PC 16:0_19:1

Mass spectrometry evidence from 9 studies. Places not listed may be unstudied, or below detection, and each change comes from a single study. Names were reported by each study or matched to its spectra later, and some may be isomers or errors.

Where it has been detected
- tongue (Homo sapiens) — 1 study
- aortic valve (Homo sapiens) — 1 study
- U2OS cells (Homo sapiens) — 1 study
- PANC-1 cells (Homo sapiens) — 1 study
- skeletal muscle (Mus musculus) — 1 study
- small intestine (Mus musculus) — 1 study
- blood serum (Mus musculus) — 1 study
- CD8+ T cells (Mus musculus) — 1 study
- cultured cells (Mycoplasma mycoides) — 1 study

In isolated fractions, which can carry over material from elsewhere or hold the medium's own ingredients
- skeletal muscle, mitochondria (Mus musculus) — 1 study